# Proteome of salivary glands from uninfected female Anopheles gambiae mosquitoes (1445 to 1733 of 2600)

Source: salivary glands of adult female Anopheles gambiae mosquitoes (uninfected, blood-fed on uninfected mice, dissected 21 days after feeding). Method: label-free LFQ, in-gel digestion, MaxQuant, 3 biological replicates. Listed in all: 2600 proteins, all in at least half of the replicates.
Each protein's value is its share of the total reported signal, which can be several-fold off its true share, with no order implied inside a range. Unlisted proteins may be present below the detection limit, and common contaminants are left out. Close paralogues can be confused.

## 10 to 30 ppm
Gene name,Protein name
AGAP000005,high mobility group protein B1
AGAP000162,Cystathionine beta-synthase
AGAP000240,HtrA serine peptidase 2
AGAP000248,protein phosphatase 1H
AGAP000270,nucleolar protein 53
AGAP000285,unspecified product
AGAP000287,"prostaglandin reductase 1, gene"
AGAP000326,unspecified product
AGAP000406,Rho-associated protein kinase
AGAP000454,unspecified product
AGAP000558,"mannosyl-oligosaccharide alpha-1,2-mannosidase"
AGAP000633,unspecified product
AGAP000735,histidyl-tRNA synthetase
AGAP000770,vacuole morphology and inheritance protein 14
AGAP000815,integrin beta subunit
AGAP000865,unspecified product
AGAP000888,glutathione S-transferase theta class 2
AGAP001007,unspecified product
AGAP001021,dihydropyrimidine dehydrogenase (NADP+)
AGAP001026,carboxypeptidase A
AGAP001082,saposin
AGAP001108,mitochondrial import inner membrane translocase subunit TIM50-C
AGAP001136,tetratricopeptide repeat protein 35
AGAP001141,unspecified product
AGAP001153,Polymerase delta-interacting protein 2
AGAP001179,nuclear pore complex protein Nup88
AGAP001264,Plasma glutamate carboxypeptidase
AGAP001320,golgi apparatus protein 1
AGAP001447,"solute carrier family 35 (UDP-galactose transporter), member B1"
AGAP001486,unspecified product
AGAP001519,pre-mRNA-splicing helicase BRR2
AGAP001606,5-oxoprolinase (ATP-hydrolysing)
AGAP001703,AP-2 complex subunit sigma
AGAP001780,unspecified product
AGAP001802,unspecified product
AGAP001871,Ro ribonucleoprotein autoantigen
AGAP001938,bifunctional lysine-specific demethylase and histidyl-hydroxylase NO66
AGAP001942,unspecified product
AGAP001945,Uncharacterized protein CG12001
AGAP001953,"TBC1 domain family, member 10A"
AGAP001973,26S proteasome alpha 7 subunit
AGAP002037,"Dihydroorotate dehydrogenase (quinone), mitochondrial"
AGAP002050,ATP-binding cassette transporter (ABC transporter) family G member 13
AGAP002078,14 kDa phosphohistidine phosphatase
AGAP002088,U3 small nucleolar RNA-associated protein 15
AGAP002094,ancient conserved domain-containing protein 2
AGAP002136,unspecified product
AGAP002175,Yip1 interacting factor homolog B
AGAP002185,developmentally-regulated GTP-binding protein 2
AGAP002215,unspecified product
AGAP002224,open rectifier potassium channel protein 1
AGAP002265,"splicing factor, arginine/serine-rich 12"
AGAP002278,ATP-binding cassette transporter (ABC transporter) family B member 1
AGAP002330,60S ribosome subunit biogenesis protein NIP7 homolog
AGAP002331,sodium-independent sulfate anion transporter
AGAP002357,vesicle transport protein GOT1B
AGAP002470,"39S ribosomal protein L27, mitochondrial"
AGAP002472,DNA damage-binding protein 1
AGAP002504,tRNA (cytosine34-C5)-methyltransferase
AGAP002525,eukaryotic translation initiation factor 2A
AGAP002597,proteasome activator subunit 4
AGAP002647,phosphorylase kinase gamma subunit
AGAP002680,serologically defined colon cancer antigen 1
AGAP002684,ribosomal RNA-processing protein 1
AGAP002686,"5-AMP-activated protein kinase, catalytic alpha subunit"
AGAP002737,unspecified product
AGAP002800,gephyrin
AGAP002802,neural cell adhesion molecule
AGAP002862,cytochrome P450
AGAP002908,splicing factor U2AF 65 kDa subunit
AGAP002913,unspecified product
AGAP002959,Squamous cell carcinoma antigen recognized by T-cells 3
AGAP002961,ribosomal RNA-processing protein 12
AGAP002986,p21-activated kinase 1
AGAP002996,"ATP-dependent Clp protease ATP-binding subunit clpX-like, mitochondrial"
AGAP003002,AdoMet-dependent rRNA methyltransferase
AGAP003019,cleavage stimulation factor subunit 3
AGAP003077,glutamyl aminopeptidase
AGAP003133,E3 ubiquitin-protein ligase NEDD4
AGAP003142,sulfide:quinone oxidoreductase
AGAP003154,Transcription elongation factor B polypeptide 2
AGAP003206,unspecified product
AGAP003220,unspecified product
AGAP003328,NADH dehydrogenase (ubiquinone) 1 alpha subcomplex 6
AGAP003439,unspecified product
AGAP003445,tuberous sclerosis 1
AGAP003457,unspecified product
AGAP003503,nuclear pore complex protein Nup133
AGAP003578,aldehyde dehydrogenase (NAD+)
AGAP003579,cadherin-87A
AGAP003593,Protein arginine methyltransferase RmtB
AGAP003662,Prenylated Rab acceptor protein 1
AGAP003722,annexin B10C
AGAP003745,unspecified product
AGAP003779,serine/threonine-protein phosphatase 4 catalytic subunit
AGAP003817,unspecified product
AGAP003873,protein crumbs
AGAP003874,uridine kinase
AGAP003903,Required for meiotic nuclear division 1 homolog (S. cerevisiae)
AGAP003928,"Alpha-1,3-glucosyltransferase"
AGAP003997,"casein kinase 1, gamma"
AGAP004039,afadin
AGAP004090,5-3 exoribonuclease 2
AGAP004143,unspecified product
AGAP004158,unspecified product
AGAP004211,unspecified product
AGAP004256,unspecified product
AGAP004311,phosphopantothenate-cysteine ligase
AGAP004348,unspecified product
AGAP004417,zinc finger protein
AGAP004464,unspecified product
AGAP004514,nuclear GTP-binding protein
AGAP004520,Ran-binding protein 3
AGAP004591,acid phosphatase
AGAP004608,unspecified product
AGAP004641,ATP synthase mitochondrial F1 complex assembly factor 1
AGAP004765,ATP-dependent RNA helicase DDX1
AGAP004867,V-type H+-transporting ATPase subunit G
AGAP004881,"bestrophin 2,3,4"
AGAP004886,unspecified product
AGAP004889,unspecified product
AGAP004929,aminoacyl tRNA synthase complex-interacting multifunctional protein 3
AGAP004933,ankyrin repeat and MYND domain-containing protein 2
AGAP005015,heterogeneous nuclear ribonucleoprotein K
AGAP005174,nucleoporin SEH1
AGAP005197,"E2 ubiquitin-conjugating enzyme, bendless"
AGAP005213,myosin XV
AGAP005365,ribosome biogenesis protein BRX1
AGAP005418,aminoacyl tRNA synthase complex-interacting multifunctional protein 2
AGAP005438,ribosome biogenesis protein MAK21
AGAP005549,Pre-mRNA-splicing factor rse1
AGAP005584,vacuolar protein sorting 51
AGAP005650,(acyl-carrier-protein) S-malonyltransferase
AGAP005683,unspecified product
AGAP005736,unspecified product
AGAP005882,unspecified product
AGAP005956,FGGY-family pentulose kinase
AGAP005963,unspecified product
AGAP005980,retinol dehydrogenase 13 (all-trans/9-cis)
AGAP006040,peroxisomal membrane protein 2
AGAP006042,unspecified product
AGAP006117,unspecified product
AGAP006119,unspecified product
AGAP006240,splicing factor 3B subunit 2
AGAP006246,Sorcin
AGAP006254,polypeptide N-acetylglucosaminyltransferase
AGAP006398,unspecified product
AGAP006422,cyanogenic beta-glucosidase
AGAP006427,ATP-binding cassette transporter (ABC transporter) family C member 7
AGAP006460,unspecified product
AGAP006475,unspecified product
AGAP006480,unspecified product
AGAP006508,small calcium-binding mitochondrial carrier protein 3
AGAP006529,All-trans and 9-cis
AGAP006533,surfeit locus 1 family protein
AGAP006646,"Probable hydroxyacid-oxoacid transhydrogenase, mitochondrial"
AGAP006656,RNA-binding protein Musashi
AGAP006802,"28S ribosomal protein S35, mitochondrial"
AGAP006817,FACT complex subunit SPT16
AGAP006873,Ras-related protein Rab-8A
AGAP006884,unspecified product
AGAP006889,elongator complex protein 2
AGAP006943,acetyl-coenzyme A transporter
AGAP006965,Protein TRS85-like protein
AGAP007097,translation initiation factor eIF-2B subunit beta
AGAP007107,DnaJ homolog subfamily B member 4
AGAP007125,glutamate-rich WD repeat-containing protein 1
AGAP007244,Ribosome biogenesis protein WDR12 homolog
AGAP007254,ribosome biogenesis protein UTP30
AGAP007386,C-type lysozyme
AGAP007400,unspecified product
AGAP007440,unspecified product
AGAP007482,unspecified product
AGAP007491,Sulfhydryl oxidase
AGAP007519,"28S ribosomal protein S22, mitochondrial"
AGAP007532,vinculin
AGAP007565,chaperone DnaJ protein
AGAP007572,All-trans/9-cis
AGAP007596,septin 7
AGAP007626,WD repeat-containing protein 61
AGAP007632,unspecified product
AGAP007635,60S ribosomal protein L7
AGAP007653,mitochondrial folate transporter/carrier
AGAP007674,"GIPC PDZ domain containing family, member 2"
AGAP007700,N-acetylneuraminate lyase
AGAP007702,Histidine triad nucleotide binding protein 1
AGAP007725,unspecified product
AGAP007765,unspecified product
AGAP007860,unspecified product
AGAP007882,ribosome maturation protein SBDS
AGAP007889,UDP-N-acetylglucosamine pyrophosphorylase
AGAP007934,unspecified product
AGAP007977,Fas-associated factor
AGAP008006,Hepatoma-derived GF
AGAP008007,Cullin 1
AGAP008044,programmed cell death 8 (apoptosis-inducing factor)
AGAP008267,Ran GTPase-activating protein 1
AGAP008324,enhancer of mRNA-decapping protein 4
AGAP008366,thioester-containing protein 2
AGAP008557,AMP-binding domain protein
AGAP008620,phospholipase A-2-activating protein
AGAP008633,unspecified product
AGAP008774,unspecified product
AGAP008785,Ras suppressor protein 1
AGAP008830,non-lysosomal glucosylceramidase
AGAP008887,Hepatocyte growth factor-regulated tyrosine kinase substrate
AGAP008931,inorganic phosphate cotransporter
AGAP008969,CYCLIN domain-containing protein
AGAP008975,unspecified product
AGAP009057,"CCR4-NOT transcription complex, subunit 1"
AGAP009074,Atrophin-1 interacting protein 5 (WW domain containing E3 ubiquitin protein li
AGAP009142,unspecified product
AGAP009143,Class A Scavenger Receptor (SRCR domain) with C-Type Lectin domain.
AGAP009497,mitochondrial import receptor subunit TOM70
AGAP009507,ubiquitin thioesterase protein OTUB1
AGAP009566,zinc finger protein 271
AGAP009625,unspecified product
AGAP009673,glutaminyl-peptide cyclotransferase
AGAP009727,
AGAP009772,"Protein PTCD3-like protein, mitochondrial"
AGAP009824,NADH dehydrogenase (ubiquinone) Fe-S protein 5
AGAP009883,unspecified product
AGAP009904,tRNA (adenine-N(1)-)-methyltransferase non-catalytic subunit
AGAP010011,Protein MEMO1
AGAP010051,unspecified product
AGAP010133,Class B Scavenger Receptor (CD36 domain).
AGAP010138,uncharacterized protein yjbQ
AGAP010164,"protein withered, carnitine O-palmitoyltransferase"
AGAP010275,unspecified product
AGAP010292,guanine nucleotide exchange factor VAV
AGAP010342,unspecified product
AGAP010351,insulysin
AGAP010380,unspecified product
AGAP010483,exosome complex component RRP42
AGAP010491,N-acetyltransferase 10
AGAP010543,unspecified product
AGAP010647,Salivary gland protein 8
AGAP010700,SWI/SNF-related matrix-associated actin-dependent regulator of chromatin
AGAP010767,unspecified product
AGAP010800,nuclear protein NHN1
AGAP010877,unspecified product
AGAP011084,ATP-dependent RNA helicase DDX27
AGAP011149,pre-mRNA-splicing factor ATP-dependent RNA helicase DHX15/PRP43
AGAP011159,cytochrome c oxidase subunit Va
AGAP011162,unspecified product
AGAP011204,aubergine
AGAP011360,Arrestin kurtz-like
AGAP011438,casein kinase II subunit beta
AGAP011457,ribose 5-phosphate isomerase A
AGAP011471,large subunit GTPase 1
AGAP011483,phospholipid-transporting ATPase
AGAP011570,unspecified product
AGAP011627,polyadenylate-binding protein-interacting protein 1
AGAP011677,unspecified product
AGAP011822,proteasome component ECM29
AGAP011884,Nucleolar protein 4
AGAP011895,Uroporphyrinogen decarboxylase
AGAP011972,Epoxide hydrolase
AGAP012009,chromodomain-helicase-DNA-binding protein 4
AGAP012026,beta-adrenergic-receptor kinase
AGAP012092,unspecified product
AGAP012183,unspecified product
AGAP012240,unspecified product
AGAP012291,Cytochrome P450
AGAP012364,unspecified product
AGAP012373,Poly(A)+ RNA export protein
AGAP012445,phosphatidate phosphatase
AGAP012632,golgi phosphoprotein 3
AGAP012645,mRNA-decapping enzyme 1B
AGAP012657,L-carnitine dehydrogenase
AGAP013243,juvenile hormone-inducible protein
AGAP013511,cytochrome P450
AGAP027995,unspecified product
AGAP028028,Leucine-rich immune protein (TM)
AGAP028511,unspecified product
AGAP028617,Sortilin-related receptor
AGAP029456,unspecified product
AGAP029495,unspecified product
AGAP029525,unspecified product
AGAP029532,Nuclear receptor-binding protein
AGAP029549,unspecified product
AGAP029555,Mitogen-activated protein kinase
AGAP029568,unspecified product
AGAP029588,unspecified product
AGAP029604,unspecified product
AGAP029738,unspecified product
AGAP029913,unspecified product
Ciao1,Probable cytosolic iron-sulfur protein assembly protein Ciao1
mRpL23,Large ribosomal subunit protein uL23m